# JEQ12_018371 – C-1-tetrahydrofolate synthase, cytoplasmic, Ovis aries

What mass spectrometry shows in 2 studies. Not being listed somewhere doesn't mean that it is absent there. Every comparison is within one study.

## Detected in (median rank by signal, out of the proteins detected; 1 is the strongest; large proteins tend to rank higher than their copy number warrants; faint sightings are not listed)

  liver  rank 1400 of 4800 (1 study)

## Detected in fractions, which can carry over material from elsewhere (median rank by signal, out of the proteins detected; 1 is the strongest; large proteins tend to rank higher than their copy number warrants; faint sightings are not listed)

  amniotic epithelial cells, culture medium  rank 97 of 2400 (1 study)
  amniotic epithelial cells, microvesicle-depleted culture medium  rank 99 of 2100 (1 study)